== Homo sapiens PCYOX1L (Prenylcysteine oxidase 1-like) [Q8NBM8] (entries 1 to 226 of 453) ==

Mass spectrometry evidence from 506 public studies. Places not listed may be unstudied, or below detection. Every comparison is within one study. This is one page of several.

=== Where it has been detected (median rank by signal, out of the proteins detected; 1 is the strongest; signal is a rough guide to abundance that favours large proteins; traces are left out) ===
platelets | rank 630 of 3100 (7 studies, 400 to 1200)
thrombus | rank 400 of 1200 (1 study)
blood platelets | rank 630 of 2600 (4 studies, 560 to 1000)
BE(2)-C cells | rank 1100 of 7400 (1 study)
occipital artery | rank 910 of 4200 (1 study)
cerebral thrombus | rank 330 of 530 (1 study)
SK-N-BE(2)-C cells | rank 1000 of 4700 (1 study)
dentate gyrus | rank 1000 of 4900 (1 study)
pancreatic islets | rank 1500 of 6900 (1 study)
patient-derived glioblastoma cells | rank 1200 of 4100 (1 study)
prostate tumor orthograft (Homo sapiens with Mus musculus) | rank 990 of 3000 (1 study)
temporal artery | rank 1200 of 4200 (1 study)
germinal vesicle oocytes | rank 1400 of 6000 (1 study)
iPSC-derived dopaminergic neurons | rank 1700 of 8800 (1 study)
valve interstitial cells | rank 1700 of 7600 (1 study)
diffuse intrinsic pontine glioma cells | rank 980 of 2600 (1 study)
brain | rank 1400 of 4900 (4 studies, 1200 to 2900)
substantia nigra | rank 1400 of 5000 (2 studies, 1000 to 1800)
retina | rank 1300 of 4100 (2 studies, 1000 to 1500)
LNCaP cells | rank 1600 of 6100 (6 studies, 1200 to 2700)
cerebral cortex | rank 1600 of 6100 (2 studies, 1600 to 1700)
NCI-H660 cells | rank 2100 of 9500 (1 study)
bronchoalveolar lavage fluid | rank 1500 of 4600 (1 study)
2-cell embryo | rank 1700 of 6100 (1 study)
COR-L24 cells | rank 2000 of 8500 (1 study)
differentiated neurons | rank 1300 of 3200 (1 study)
differentiated neural progenitor cells | rank 1700 of 5900 (1 study)
monocytes | rank 1200 of 2800 (1 study)
HMy2.C1R cells | rank 2000 of 7700 (1 study)
midbrain organoids | rank 1500 of 4400 (2 studies, 1200 to 1800)
T-REx-293 cells | rank 2100 of 8900 (1 study)
adrenal medulla | rank 1100 of 2400 (1 study)
RPMI-8226 cells | rank 1800 of 6200 (2 studies, 950 to 2600)
cortical organoids | rank 1600 of 4900 (3 studies, 1400 to 2600)
neuroepithelial stem cells | rank 1300 of 3200 (1 study)
iPSC-derived endothelial cells | rank 1900 of 6700 (1 study)
neuroblastoma cells | rank 1500 of 3800 (1 study)
temporal cortex | rank 1700 of 4800 (2 studies, 1200 to 2100)
peripheral blood AML blasts | rank 1800 of 5500 (1 study)
iPSC-derived microglia | rank 2000 of 6700 (2 studies, 1700 to 2200)
induced neurons | rank 1900 of 5900 (5 studies, 1100 to 3500)
prostate cancer cells | rank 2500 of 9600 (1 study)
hippocampal graft (Homo sapiens with Mus musculus) | rank 2200 of 7600 (1 study)
Purkinje cells | rank 1500 of 3400 (1 study)
medulloblastoma tumor | rank 2400 of 8300 (1 study)
MV4-11 cells | rank 2200 of 7000 (4 studies, 1400 to 2600)
monocytes (Homo sapiens with Zika virus) | rank 1400 of 2800 (1 study)
iPSC-derived midbrain progenitor cells | rank 2200 of 6700 (1 study)
peripheral blood mononuclear cells | rank 2100 of 6300 (3 studies, 1700 to 3500)
CD8+ CAR-T cells | rank 2200 of 6400 (1 study)
THP-1 macrophages | rank 1900 of 4800 (8 studies, middle half 1700 to 3100)
choroid plexus organoids | rank 2200 of 6300 (1 study)
anterior lens capsule | rank 2000 of 5500 (1 study)
peripheral blood leukemia cells | rank 2100 of 5600 (3 studies, 1800 to 2100)
SK-N-BE(2) cells | rank 2200 of 6600 (2 studies, 2000 to 2500)
MEG-01 cells | rank 2400 of 7300 (2 studies, 1700 to 3100)
bone marrow | rank 1700 of 3800 (2 studies, 1300 to 2200)
CD8+ T cell clones | rank 1500 of 2800 (1 study)
THP-1 cells (Homo sapiens with Semliki Forest virus) | rank 2000 of 4900 (1 study)
Calu-3 cells (Homo sapiens with Severe acute respiratory syndrome coronavirus 2) | rank 2400 of 7400 (4 studies, 1600 to 3800)
frontal cortex | rank 2100 of 5300 (2 studies, 1600 to 2600)
CD4+ T cells | rank 2600 of 7700 (2 studies, 1600 to 3500)
jejunal enteroids | rank 2400 of 6700 (1 study)
MUTZ-3 cells | rank 1900 of 4200 (1 study)
perirhinal cortex | rank 2100 of 4900 (1 study)
iPSC-derived neurons | rank 2500 of 6900 (5 studies, 1100 to 5300)
peripheral blood leukocytes | rank 1900 of 4100 (1 study)
CD4+ CAR-T cells | rank 2200 of 5100 (1 study)
AML cells | rank 2400 of 6000 (3 studies, 1900 to 3200)
CA1 region of hippocampus | rank 2200 of 5300 (1 study)
colorectal cancer organoids | rank 2500 of 6400 (1 study)
NCI-H2030 cells | rank 2700 of 7900 (1 study)
THP-1 cells | rank 2300 of 5500 (14 studies, middle half 1500 to 3000)
paraganglioma | rank 1800 of 3500 (1 study)
blood neutrophils | rank 2000 of 4000 (7 studies, 1000 to 2200)
Calu-3 cells | rank 2700 of 7400 (2 studies, 2000 to 3500)
amnion | rank 1500 of 2100 (1 study)
CD34+ bone marrow cells | rank 2000 of 4100 (1 study)
white matter | rank 2600 of 6900 (1 study)
AML blasts | rank 2400 of 5800 (2 studies, 1900 to 2900)
hippocampus | rank 2300 of 5300 (1 study)
adrenal gland | rank 2700 of 6900 (2 studies, 2600 to 2800)
memory T cells | rank 2400 of 5500 (1 study)
iPSC-derived cardiomyocytes | rank 3000 of 8600 (2 studies, 2900 to 3100)
cardiac organoids | rank 2300 of 5000 (2 studies, 2100 to 2500)
TT cells | rank 2900 of 8100 (1 study)
entorhinal cortex | rank 2300 of 4800 (1 study)
naive T cells | rank 2400 of 5400 (1 study)
leukemic stem/progenitor cells | rank 2900 of 7800 (1 study)
pleura | rank 2500 of 5500 (1 study)
brainstem organoids | rank 1800 of 3000 (1 study)
articular chondrocytes | rank 2800 of 7200 (1 study)
OV231 cells | rank 2800 of 7200 (1 study)
RH36 cells | rank 2200 of 4300 (1 study)
Flp-In 293 cells | rank 2900 of 7700 (1 study)
HEK293 Flp-In cells | rank 3100 of 8400 (1 study)
U937 cells | rank 2800 of 6800 (2 studies, 2400 to 3200)
iPSC-derived macrophages | rank 2500 of 5300 (3 studies, 2400 to 5700)
kidney organoids | rank 2200 of 4200 (1 study)
CuFi-5 cells | rank 2100 of 3700 (1 study)
cardiac fibroblasts | rank 2200 of 3900 (1 study)
thoracic aorta | rank 2800 of 6800 (1 study)
acute myeloid leukemia cells | rank 2300 of 4300 (1 study)
organotypic epidermis | rank 2800 of 6700 (1 study)
iPSC-derived neural cells | rank 3100 of 8300 (1 study)
SK-N-BE(2) cells (Homo sapiens with Human alphaherpesvirus 3) | rank 2600 of 5600 (1 study)
proximal tubular epithelial cells | rank 2800 of 6400 (1 study)
skin organoid epidermis | rank 2900 of 7100 (1 study)
prefrontal cortex | rank 3200 of 8500 (1 study)
GSC456 glioblastoma stem cells | rank 2900 of 7000 (1 study)
Merkel cell carcinoma xenograft tumor (Homo sapiens with Mus musculus) | rank 3600 of 11000 (1 study)
coronary artery endothelial cells | rank 2100 of 3400 (2 studies, 1200 to 2900)
vertebra | rank 2700 of 5700 (1 study)
22Rv1 cells | rank 2900 of 6700 (3 studies, 2900 to 3000)
U1 cells (Homo sapiens with Human immunodeficiency virus 1) | rank 2800 of 6400 (1 study)
3D bone model | rank 2100 of 3300 (1 study)
cultured cancer cells | rank 3300 of 8300 (1 study)
T47D cells | rank 2700 of 5700 (4 studies, 2000 to 3400)
liver | rank 2800 of 6100 (2 studies, 2100 to 3500)
liver sinusoidal endothelial cells | rank 3000 of 6800 (1 study)
intestinal organoid monolayers (Homo sapiens with microbial community) | rank 2900 of 6300 (1 study)
iPSC-derived astrocytes | rank 3000 of 6800 (4 studies, 2300 to 3800)
kidney | rank 1900 of 2900 (1 study)
KYSE-270 cells | rank 3300 of 8300 (1 study)
MKL-1 cells (Homo sapiens with Merkel cell polyomavirus) | rank 2300 of 3900 (1 study)
neutrophils | rank 2000 of 3100 (2 studies, 1800 to 2200)
premotor cortex | rank 2200 of 3700 (1 study)
exocrine pancreas | rank 3000 of 6700 (1 study)
iPSC-derived astrocytes (Homo sapiens with JC polyomavirus) | rank 3200 of 7600 (1 study)
GAMG cells | rank 3100 of 7000 (2 studies, 1200 to 4900)
myotubes | rank 2600 of 4800 (1 study)
Mast97 cells | rank 3500 of 8700 (1 study)
SU.86.86 cells | rank 3300 of 7900 (1 study)
skull | rank 2700 of 5100 (1 study)
DLD-1 cells | rank 3500 of 8900 (3 studies, 3500 to 4600)
TEX cells | rank 3100 of 6800 (1 study)
Ewing sarcoma cells | rank 3200 of 7300 (1 study)
LGG275 astrocytoma cells | rank 2700 of 5300 (1 study)
intermediate monocytes | rank 2400 of 4100 (1 study)
mobilized peripheral blood CD34+ cells | rank 3400 of 8300 (1 study)
Ramos cells | rank 3100 of 6700 (2 studies, 2300 to 4000)
pancreatic duct-like organoids | rank 2500 of 4200 (1 study)
pelvis | rank 2800 of 5400 (1 study)
temporal lobe | rank 2300 of 3800 (1 study)
enteroids | rank 3000 of 6300 (1 study)
microglia | rank 3300 of 7200 (1 study)
fibroblasts | rank 3400 of 7600 (1 study)
craniopharyngioma | rank 2300 of 3600 (1 study)
cardiac endothelial cells | rank 3500 of 8400 (1 study)
hepatic stellate cells | rank 3100 of 6400 (1 study)
neural stem cells | rank 3500 of 8400 (2 studies, 2900 to 4200)
NCI-H1975 cells | rank 3500 of 7900 (1 study)
K562 cells | rank 3400 of 7700 (9 studies, middle half 3100 to 3900)
cerebellum | rank 2400 of 3700 (3 studies, 860 to 2500)
dermal microvascular endothelial cells | rank 3200 of 6500 (1 study)
ARPE-19 cells | rank 3600 of 8300 (1 study)
skin tumor | rank 3200 of 6500 (1 study)
iPSC-derived midbrain dopaminergic neurons | rank 3300 of 6800 (2 studies, 2300 to 4200)
umbilical vein endothelial cells | rank 3000 of 5900 (2 studies, 2500 to 3500)
HAP1 cells | rank 3500 of 7600 (5 studies, 3400 to 4400)
KCNR cells | rank 3700 of 8700 (1 study)
brainstem | rank 2500 of 4000 (1 study)
DAOY cells | rank 3300 of 7000 (1 study)
medulloblastoma | rank 3500 of 7700 (2 studies, 2300 to 4600)
OVCAR-3 cells | rank 3700 of 8700 (2 studies, 2400 to 5000)
cerebral organoids | rank 3200 of 6500 (6 studies, 1900 to 4300)
iPSC-derived retinal pigment epithelium | rank 3500 of 7600 (1 study)
SCaBER cells | rank 2900 of 5400 (1 study)
iPSC-derived cortical neurons | rank 3000 of 5500 (2 studies, 2600 to 3300)
SH-SY5Y cells | rank 3500 of 7500 (11 studies, middle half 3000 to 4100)
KM12C cells | rank 3300 of 6800 (1 study)
myocardium | rank 3100 of 6000 (1 study)
HEK293 cells | rank 3400 of 7100 (22 studies, middle half 2700 to 4100)
PC-3 cells | rank 3200 of 6400 (7 studies, 1300 to 3900)
MM.1S cells | rank 3000 of 5600 (8 studies, middle half 2400 to 3600)
H4 cells | rank 2900 of 5100 (1 study)
VCaP cells | rank 3400 of 7100 (1 study)
left ventricle | rank 3300 of 6700 (2 studies, 2100 to 4500)
D283 Med cells | rank 4000 of 9600 (1 study)
induced pluripotent stem cells | rank 3500 of 7500 (10 studies, middle half 2600 to 4900)
mesenchymal stem cells | rank 2800 of 4800 (2 studies, 1800 to 3900)
MAST109 cells | rank 3800 of 8700 (1 study)
PeTa cells | rank 2500 of 3700 (1 study)
MOLM-13 cells | rank 3300 of 6600 (2 studies, 2500 to 4200)
HSMM-C3 cells | rank 2600 of 4100 (1 study)
pancreatic cancer cells | rank 3200 of 5900 (2 studies, 2500 to 3800)
placenta barrier model | rank 3500 of 7000 (1 study)
T-ALL cells | rank 3600 of 7500 (1 study)
THP-1 macrophages (Homo sapiens with Vaccinia virus) | rank 3500 of 7200 (1 study)
LNCaP AI cells | rank 3400 of 6700 (1 study)
prostate cancer organoids | rank 3500 of 7100 (1 study)
T cells | rank 3000 of 5300 (2 studies, 2900 to 3100)
iPSC-derived neuronal cells | rank 3700 of 7600 (1 study)
MCF-7 cells | rank 3500 of 6900 (15 studies, middle half 2200 to 3800)
DU145 cells | rank 3300 of 6000 (1 study)
monocyte-derived macrophages | rank 3200 of 5900 (3 studies, 1100 to 3700)
MIA PaCa-2 cells | rank 3500 of 7000 (3 studies, 2600 to 5400)
pancreas | rank 3300 of 6200 (3 studies, 2900 to 4100)
cultured adipocytes | rank 3300 of 6000 (1 study)
N/TERT-1 keratinocytes | rank 3500 of 6900 (1 study)
pancreatic tumor | rank 3800 of 8200 (2 studies, 2800 to 4800)
ovarian tumor | rank 4000 of 8900 (1 study)
WaGa cells (Homo sapiens with Merkel cell polyomavirus) | rank 2800 of 4200 (1 study)
SUM159PT cells | rank 3200 of 5600 (3 studies, 1500 to 3400)
U2OS cells | rank 3400 of 6500 (10 studies, middle half 3100 to 4200)
Jurkat cells | rank 3700 of 7500 (6 studies, 2000 to 5200)
brain organoids (Homo sapiens with Oropouche virus) | rank 3100 of 5200 (1 study)
neural progenitor cells | rank 3700 of 7300 (3 studies, 3200 to 5300)
HUVEC | rank 4000 of 8500 (3 studies, 2300 to 4700)
iPSC-derived cardiac cells | rank 3600 of 6800 (1 study)
HepG2 cells | rank 3400 of 6200 (3 studies, 1900 to 5500)
HEK293T cells | rank 3700 of 7400 (15 studies, middle half 3300 to 4000)
lymphoma cell lines | rank 4200 of 9100 (1 study)
patient-derived tumoroids | rank 3600 of 6600 (1 study)
aortic endothelial cells | rank 3500 of 6100 (2 studies, 2400 to 4500)
glioblastoma cells | rank 3800 of 7200 (3 studies, 1600 to 4100)
LS180 cells | rank 4700 of 11000 (1 study)
JeKo-1 cells | rank 3300 of 5500 (1 study)
melanoma | rank 3800 of 7400 (2 studies, 3000 to 4700)
iPSC-derived cardiomyocyte differentiation culture | rank 3000 of 4400 (1 study)
blood outgrowth endothelial cells | rank 4100 of 8300 (1 study)
glioma stem cells | rank 3800 of 7000 (1 study)
breast | rank 3900 of 7300 (1 study)
A431 cells | rank 4000 of 8000 (2 studies, 3400 to 4700)
intestinal epithelial cell monolayers | rank 3400 of 5500 (1 study)
mesangial cells | rank 3800 of 6800 (1 study)